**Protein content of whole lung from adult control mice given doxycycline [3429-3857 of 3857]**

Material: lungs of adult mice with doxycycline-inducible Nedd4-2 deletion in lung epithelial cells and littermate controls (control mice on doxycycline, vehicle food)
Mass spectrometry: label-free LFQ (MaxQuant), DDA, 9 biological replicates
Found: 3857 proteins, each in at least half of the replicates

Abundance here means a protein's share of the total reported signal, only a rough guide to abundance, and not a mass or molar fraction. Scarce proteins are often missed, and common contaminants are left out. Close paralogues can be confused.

| Gene | Share (ppm) | Detected in |
| --- | --- | --- |
| Dnai1 | 6.7 | 7/9 |
| Hykk | 6.7 | 6/9 |
| Acox3 | 6.7 | 7/9 |
| Dnttip1 | 6.7 | 8/9 |
| Mtcl1 | 6.7 | 7/9 |
| Rbms2 | 6.7 | 8/9 |
| Zbtb7a | 6.6 | 9/9 |
| Mrpl39 | 6.6 | 6/9 |
| RO60 | 6.6 | 7/9 |
| Washc3 | 6.6 | 7/9 |
| Cpsf7 | 6.6 | 8/9 |
| Psme3ip1 | 6.6 | 8/9 |
| Antxr2 | 6.6 | 5/9 |
| Mcts1 | 6.6 | 9/9 |
| Bltp3b | 6.6 | 8/9 |
| Lzts2 | 6.6 | 6/9 |
| Usp10 | 6.6 | 9/9 |
| Thnsl2 | 6.6 | 7/9 |
| Nde1 | 6.5 | 9/9 |
| Serpine2 | 6.5 | 6/9 |
| Creld2 | 6.5 | 6/9 |
| Q8WUR0 | 6.5 | 6/9 |
| Tbc1d5 | 6.5 | 6/9 |
| Anxa9 | 6.5 | 8/9 |
| Rasl12 | 6.5 | 6/9 |
| Ppp2r1b | 6.5 | 7/9 |
| Vps45 | 6.5 | 8/9 |
| Smndc1 | 6.5 | 5/9 |
| Ptpn13 | 6.5 | 6/9 |
| Plod1 | 6.4 | 6/9 |
| Ubap1 | 6.4 | 8/9 |
| Cbl | 6.4 | 9/9 |
| Tanc1 | 6.4 | 5/9 |
| Supt6h | 6.4 | 7/9 |
| Plscr4 | 6.4 | 6/9 |
| Saxo2 | 6.4 | 5/9 |
| Rtkn | 6.4 | 7/9 |
| Zc3h13 | 6.4 | 9/9 |
| Ppfibp2 | 6.4 | 9/9 |
| Tspan7 | 6.4 | 6/9 |
| Ap3s1 | 6.4 | 6/9 |
| Ppip5k2/Ppip5k1 | 6.3 | 6/9 |
| Susd2 | 6.3 | 7/9 |
| Rictor | 6.3 | 8/9 |
| Washc5 | 6.3 | 6/9 |
| Vrk3 | 6.3 | 8/9 |
| Map4k2 | 6.3 | 6/9 |
| Engase | 6.3 | 9/9 |
| Q9CYI0 | 6.2 | 6/9 |
| Rac3 | 6.2 | 6/9 |
| Dennd2b | 6.2 | 5/9 |
| Dip2a | 6.2 | 6/9 |
| Gorasp1 | 6.2 | 8/9 |
| Psat1 | 6.2 | 6/9 |
| Ipo9 | 6.2 | 9/9 |
| Ampd2 | 6.2 | 7/9 |
| Inpp1 | 6.2 | 9/9 |
| Pcolce2 | 6.2 | 7/9 |
| Map2k6 | 6.2 | 7/9 |
| Ccdc9 | 6.2 | 8/9 |
| Tdrd3 | 6.2 | 8/9 |
| Spen | 6.2 | 5/9 |
| Stxbp5 | 6.1 | 8/9 |
| Tfrc | 6.1 | 6/9 |
| Flnc | 6.1 | 7/9 |
| Trp53i11 | 6.1 | 6/9 |
| Myoz2 | 6.1 | 6/9 |
| Vma22 | 6.1 | 6/9 |
| Ifit3 | 6.1 | 8/9 |
| Gimap1 | 6.1 | 6/9 |
| Ebna1bp2 | 6.1 | 9/9 |
| Nrbp1 | 6.1 | 9/9 |
| Itga4 | 6 | 6/9 |
| Prcp | 6 | 7/9 |
| Ptdss1 | 6 | 7/9 |
| Kif3b | 6 | 5/9 |
| Ints14 | 6 | 8/9 |
| Abcc1 | 6 | 8/9 |
| Rabac1 | 6 | 5/9 |
| Dpy30 | 6 | 5/9 |
| Atp7a | 6 | 7/9 |
| Dok1 | 6 | 6/9 |
| Crot | 5.9 | 6/9 |
| Vsir | 5.9 | 6/9 |
| Ndufb11 | 5.9 | 5/9 |
| Dnajb12 | 5.9 | 8/9 |
| Svep1 | 5.9 | 7/9 |
| Golm1 | 5.9 | 7/9 |
| Stag2 | 5.9 | 5/9 |
| Nhsl3 | 5.9 | 6/9 |
| Rbm28 | 5.9 | 9/9 |
| Tnpo1 | 5.9 | 8/9 |
| Hnmt | 5.9 | 6/9 |
| Ms4a4d | 5.8 | 7/9 |
| Thoc2 | 5.8 | 7/9 |
| Sf3b4 | 5.8 | 5/9 |
| Cxcr4 | 5.8 | 9/9 |
| H2bc26/H2bu2 | 5.7 | 6/9 |
| Ate1 | 5.7 | 5/9 |
| C8g | 5.7 | 6/9 |
| Art4 | 5.7 | 5/9 |
| Kdm3b | 5.7 | 7/9 |
| Aacs | 5.7 | 9/9 |
| Fuom | 5.7 | 7/9 |
| P33monox | 5.7 | 8/9 |
| S100a4 | 5.6 | 6/9 |
| Tprkb | 5.6 | 9/9 |
| Riox1 | 5.6 | 9/9 |
| Gfod1 | 5.6 | 9/9 |
| Ints3 | 5.6 | 6/9 |
| Pex14 | 5.6 | 7/9 |
| Mtm1 | 5.6 | 6/9 |
| Smad4 | 5.6 | 9/9 |
| Timp3 | 5.5 | 6/9 |
| Gigyf2 | 5.5 | 6/9 |
| Rbck1 | 5.5 | 7/9 |
| Eef1a2 | 5.5 | 7/9 |
| Vcan | 5.5 | 5/9 |
| Vps25 | 5.5 | 7/9 |
| Synj1 | 5.5 | 5/9 |
| Pals2 | 5.4 | 6/9 |
| Mrpl46 | 5.4 | 9/9 |
| Tbx2 | 5.4 | 7/9 |
| Cript | 5.4 | 8/9 |
| Ndc1 | 5.4 | 6/9 |
| Prkcb | 5.4 | 9/9 |
| Yy1 | 5.4 | 9/9 |
| Jam2 | 5.4 | 5/9 |
| Rtn4ip1 | 5.4 | 9/9 |
| Plxdc1 | 5.3 | 7/9 |
| Mtmr1 | 5.3 | 7/9 |
| Itga7 | 5.3 | 8/9 |
| Grb14 | 5.3 | 6/9 |
| Samd9l | 5.3 | 8/9 |
| Slc8a1 | 5.3 | 9/9 |
| Eif3m | 5.3 | 9/9 |
| Cnot3 | 5.3 | 5/9 |
| Shroom4 | 5.3 | 6/9 |
| Pde4dip | 5.3 | 5/9 |
| Slc4a2 | 5.3 | 5/9 |
| Vcpip1 | 5.3 | 6/9 |
| Lpin2 | 5.2 | 8/9 |
| Trio | 5.2 | 5/9 |
| Pank4 | 5.2 | 5/9 |
| Thumpd3 | 5.2 | 9/9 |
| Znf207 | 5.2 | 5/9 |
| Sephs2 | 5.2 | 7/9 |
| Polr1c | 5.2 | 9/9 |
| Cnot2 | 5.2 | 6/9 |
| Ddx56 | 5.2 | 8/9 |
| Raver2 | 5.1 | 6/9 |
| Gosr1 | 5.1 | 5/9 |
| Slit3 | 5.1 | 6/9 |
| Mad1l1 | 5.1 | 7/9 |
| Ikbkg | 5.1 | 5/9 |
| Fam120c | 5.1 | 8/9 |
| Nbea | 5.1 | 8/9 |
| Elp3 | 5.1 | 9/9 |
| Ikzf3 | 5.1 | 7/9 |
| Ntpcr | 5.1 | 9/9 |
| Prpf38b | 5 | 9/9 |
| Prickle2 | 5 | 8/9 |
| Txnip | 4.9 | 5/9 |
| Spag7 | 4.9 | 7/9 |
| RTRAF | 4.9 | 7/9 |
| Gnpat | 4.9 | 5/9 |
| Synrg | 4.9 | 5/9 |
| Vnn1 | 4.9 | 7/9 |
| Arhgap21 | 4.9 | 9/9 |
| Exosc1 | 4.9 | 6/9 |
| Dock10 | 4.9 | 9/9 |
| Ablim2 | 4.9 | 5/9 |
| Atp1b2 | 4.8 | 7/9 |
| Fut11 | 4.8 | 8/9 |
| Pfkfb4 | 4.8 | 5/9 |
| Insr | 4.8 | 6/9 |
| Pcm1 | 4.8 | 7/9 |
| Adcy4 | 4.8 | 5/9 |
| Gigyf1 | 4.8 | 7/9 |
| Plau | 4.8 | 5/9 |
| B4galnt1 | 4.8 | 8/9 |
| Wipi2 | 4.8 | 5/9 |
| P01666 | 4.7 | 5/9 |
| Acot11 | 4.7 | 5/9 |
| Rfk | 4.7 | 5/9 |
| Trappc9 | 4.7 | 5/9 |
| Med15 | 4.7 | 7/9 |
| Rnf31 | 4.7 | 7/9 |
| Slc30a7 | 4.6 | 5/9 |
| Cetn3 | 4.6 | 6/9 |
| Pum2 | 4.6 | 5/9 |
| Nhp2 | 4.6 | 8/9 |
| Mtmr6 | 4.6 | 5/9 |
| Rnaseh2a | 4.6 | 7/9 |
| Clpx | 4.6 | 5/9 |
| Prxl2a | 4.6 | 8/9 |
| Atm | 4.5 | 9/9 |
| Wdr45b | 4.5 | 5/9 |
| Cuta | 4.5 | 6/9 |
| Otud6b | 4.5 | 5/9 |
| Tssc4 | 4.5 | 7/9 |
| Cep170b | 4.5 | 7/9 |
| Letmd1 | 4.5 | 6/9 |
| Dnajb2 | 4.5 | 7/9 |
| Ctla2a | 4.5 | 8/9 |
| Lamtor2 | 4.5 | 8/9 |
| Rfx1 | 4.5 | 6/9 |
| Fahd1 | 4.4 | 6/9 |
| Xrn1 | 4.4 | 6/9 |
| L2hgdh | 4.4 | 5/9 |
| Gpm6a | 4.4 | 5/9 |
| Grem2 | 4.4 | 5/9 |
| Gfer | 4.4 | 5/9 |
| Rab6b | 4.4 | 5/9 |
| Ostc | 4.4 | 8/9 |
| Acacb | 4.3 | 6/9 |
| Pi16 | 4.3 | 8/9 |
| Tcaf2 | 4.3 | 7/9 |
| Vsnl1 | 4.3 | 7/9 |
| Selenom | 4.3 | 6/9 |
| Hfe | 4.3 | 6/9 |
| Eif2b2 | 4.3 | 5/9 |
| Mapkapk2 | 4.2 | 5/9 |
| Fam76b | 4.2 | 8/9 |
| Dnajc1 | 4.2 | 5/9 |
| Xaf1 | 4.2 | 8/9 |
| Scfd2 | 4.2 | 8/9 |
| Tbc1d2b | 4.1 | 5/9 |
| Zfp37 | 4.1 | 8/9 |
| Jagn1 | 4.1 | 8/9 |
| Pik3ca | 4.1 | 8/9 |
| Stx2 | 4.1 | 7/9 |
| Papss1 | 4.1 | 8/9 |
| Prkd1/Prkd3 | 4.1 | 5/9 |
| Lancl2 | 4.1 | 5/9 |
| Sgf29 | 4 | 7/9 |
| Dapk2 | 4 | 5/9 |
| Inpp5d | 4 | 6/9 |
| C1s1 | 4 | 5/9 |
| Dmxl1 | 4 | 7/9 |
| Nfatc1 | 4 | 8/9 |
| Rad21 | 4 | 5/9 |
| Rab13 | 4 | 5/9 |
| Pex3 | 3.9 | 7/9 |
| Rps25 | 3.9 | 9/9 |
| Cpsf1 | 3.9 | 5/9 |
| Stard3 | 3.9 | 7/9 |
| Cx3cl1 | 3.9 | 7/9 |
| Pofut1 | 3.9 | 5/9 |
| Serpind1 | 3.9 | 6/9 |
| Matn4 | 3.8 | 6/9 |
| Tdrd7 | 3.8 | 6/9 |
| Nemf | 3.8 | 6/9 |
| Wdr6 | 3.8 | 6/9 |
| Tbcc | 3.8 | 5/9 |
| Ergic3 | 3.8 | 6/9 |
| Cpd | 3.7 | 5/9 |
| Exosc4 | 3.7 | 5/9 |
| Bbs2 | 3.7 | 5/9 |
| Dlgap4 | 3.7 | 5/9 |
| Elf1 | 3.7 | 6/9 |
| Cwc22 | 3.7 | 6/9 |
| Mios | 3.7 | 5/9 |
| Spg7 | 3.7 | 7/9 |
| Stard5 | 3.6 | 6/9 |
| Obscn | 3.6 | 6/9 |
| Tomm22 | 3.6 | 6/9 |
| Phf11 | 3.6 | 5/9 |
| Prodh | 3.6 | 5/9 |
| Hmg20a | 3.6 | 8/9 |
| Ppp4r1 | 3.6 | 6/9 |
| Irf2bp1 | 3.6 | 9/9 |
| Rabgef1 | 3.6 | 6/9 |
| Ces1 | 3.5 | 6/9 |
| Clec3b | 3.5 | 7/9 |
| Rilpl1 | 3.5 | 6/9 |
| Arhgap35 | 3.5 | 5/9 |
| Sf3b6 | 3.5 | 5/9 |
| Wdr44 | 3.5 | 5/9 |
| Carm1 | 3.4 | 5/9 |
| Casp1 | 3.4 | 7/9 |
| Sestd1 | 3.4 | 8/9 |
| Ints4 | 3.4 | 7/9 |
| Tprg1l | 3.4 | 5/9 |
| Cfap36 | 3.4 | 8/9 |
| Fyn | 3.4 | 5/9 |
| Dennd6a | 3.4 | 6/9 |
| Rgs3 | 3.3 | 9/9 |
| Psmg1 | 3.3 | 7/9 |
| Maz | 3.3 | 8/9 |
| Trip12 | 3.3 | 5/9 |
| Arhgap42 | 3.3 | 6/9 |
| Alg9 | 3.3 | 5/9 |
| Tmco1 | 3.3 | 7/9 |
| Rragc/Rragd | 3.3 | 5/9 |
| Grb10 | 3.3 | 6/9 |
| Sirpa | 3.2 | 5/9 |
| Scoc | 3.2 | 9/9 |
| Clec2d | 3.2 | 5/9 |
| Cnst | 3.2 | 7/9 |
| Lmtk2 | 3.2 | 5/9 |
| Cbfb | 3.1 | 9/9 |
| Pfdn5 | 3.1 | 8/9 |
| Syde1 | 3.1 | 6/9 |
| Ncf1 | 3.1 | 6/9 |
| Mlph | 3.1 | 6/9 |
| Tle3 | 3.1 | 9/9 |
| Rars2 | 3.1 | 5/9 |
| Mindy2 | 3.1 | 5/9 |
| Sbspon | 3 | 7/9 |
| Nubp1 | 3 | 5/9 |
| Nt5dc1 | 3 | 6/9 |
| Echdc3 | 3 | 5/9 |
| Htt | 3 | 5/9 |
| Ftl1 | 3 | 6/9 |
| Dhx8 | 3 | 7/9 |
| Fdx2 | 3 | 7/9 |
| Trabd | 2.9 | 5/9 |
| Rnmt | 2.9 | 5/9 |
| Pacs2 | 2.9 | 6/9 |
| Mms19 | 2.9 | 9/9 |
| Aifm2 | 2.9 | 5/9 |
| Ppp2r5b | 2.9 | 6/9 |
| Fbxo7 | 2.9 | 5/9 |
| S100a16 | 2.8 | 5/9 |
| Znf143 | 2.8 | 8/9 |
| Hdhd5 | 2.8 | 5/9 |
| Ctr9 | 2.8 | 8/9 |
| Wiz | 2.8 | 6/9 |
| Mpz | 2.8 | 5/9 |
| Pcbp3 | 2.7 | 5/9 |
| Dennd1a | 2.7 | 6/9 |
| Ppp1r1b | 2.7 | 6/9 |
| Traf2 | 2.7 | 9/9 |
| Ccdc187 | 2.7 | 5/9 |
| Cul2 | 2.7 | 5/9 |
| Paxx | 2.7 | 7/9 |
| Arhgap44 | 2.7 | 5/9 |
| Apbb2 | 2.6 | 6/9 |
| Trappc10 | 2.6 | 5/9 |
| Gnpda1 | 2.6 | 5/9 |
| Pum1 | 2.6 | 5/9 |
| Mipep | 2.6 | 7/9 |
| Zfp2 | 2.6 | 9/9 |
| Hax1 | 2.6 | 8/9 |
| Borcs8 | 2.6 | 6/9 |
| Polr2j | 2.6 | 9/9 |
| Arhgef5 | 2.6 | 7/9 |
| Rsph9 | 2.6 | 9/9 |
| Ang | 2.5 | 7/9 |
| Tamalin | 2.5 | 5/9 |
| Slc30a9 | 2.5 | 5/9 |
| Wdr7 | 2.5 | 6/9 |
| Acy1 | 2.5 | 5/9 |
| Plekhf2 | 2.5 | 5/9 |
| Fcrla | 2.4 | 7/9 |
| Loxl2 | 2.4 | 6/9 |
| Clasrp | 2.4 | 6/9 |
| Btk | 2.4 | 9/9 |
| Aox2 | 2.4 | 5/9 |
| Pfkfb2 | 2.4 | 6/9 |
| Isg20 | 2.4 | 7/9 |
| Atg16l1 | 2.3 | 6/9 |
| Notch3 | 2.3 | 7/9 |
| Tmed1 | 2.3 | 6/9 |
| Ankrd46 | 2.3 | 5/9 |
| Clic6 | 2.3 | 6/9 |
| Hspbp1 | 2.3 | 5/9 |
| Thoc3 | 2.3 | 5/9 |
| Osbpl10 | 2.3 | 5/9 |
| Galc | 2.2 | 6/9 |
| Mtss1 | 2.2 | 6/9 |
| Nsrp1 | 2.2 | 6/9 |
| Lars2 | 2.2 | 8/9 |
| Ephx2 | 2.2 | 6/9 |
| Ftsj3 | 2.2 | 6/9 |
| Acsf3 | 2.1 | 5/9 |
| Gne | 2.1 | 5/9 |
| Rnft1 | 2.1 | 9/9 |
| Shpk | 2.1 | 5/9 |
| Mab21l4 | 2.1 | 6/9 |
| Fam162b | 2.1 | 5/9 |
| Rtf2 | 2.1 | 5/9 |
| Ppp6r2 | 2.1 | 5/9 |
| Kif16b | 2 | 6/9 |
| Cnnm3 | 2 | 5/9 |
| Pstpip2 | 2 | 5/9 |
| Tbx3 | 2 | 5/9 |
| Wipf3 | 2 | 5/9 |
| Mrpl41 | 1.9 | 5/9 |
| Rbmx | 1.9 | 5/9 |
| Zfp41 | 1.9 | 6/9 |
| Unkl | 1.9 | 6/9 |
| Hacl1 | 1.9 | 5/9 |
| Lrrc40 | 1.9 | 7/9 |
| Ppp1r16a | 1.9 | 9/9 |
| Rpp30 | 1.8 | 7/9 |
| Rflnb | 1.8 | 5/9 |
| Ttc4 | 1.8 | 5/9 |
| Brms1l | 1.7 | 5/9 |
| Lurap1l | 1.7 | 5/9 |
| Pik3cb | 1.6 | 5/9 |
| Myh1 | 1.5 | 9/9 |
| Zfp62 | 1.5 | 7/9 |
| Tbc1d1 | 1.5 | 5/9 |
| Sem1 | 1.5 | 5/9 |
| Ift81 | 1.5 | 5/9 |
| Slc25a42 | 1.5 | 6/9 |
| Mettl13 | 1.4 | 6/9 |
| Wdr20 | 1.4 | 5/9 |
| Pip5k1c | 1.3 | 5/9 |
| Emcn | 1.3 | 6/9 |
| Arl6ip5 | 1.3 | 6/9 |
| Bcar3 | 1.3 | 6/9 |
| Safb2 | 1.2 | 5/9 |
| Ube3c | 1.1 | 5/9 |
| Idnk | 1.1 | 5/9 |
| Dnajc17 | 1.1 | 5/9 |
| Dvl1 | 1.1 | 5/9 |
| Wdr75 | 0.99 | 5/9 |
| Mnt | 0.94 | 6/9 |
| Zscan26 | 0.93 | 5/9 |
| Zkscan1 | 0.85 | 5/9 |
| Setd2 | 0.85 | 5/9 |
| Cebpd | 0.72 | 5/9 |
| Polr2h | 0.71 | 7/9 |
| Aktip | 0.63 | 5/9 |
| Arg1 | 0.28 | 5/9 |
| Serpina3m | 0.16 | 5/9 |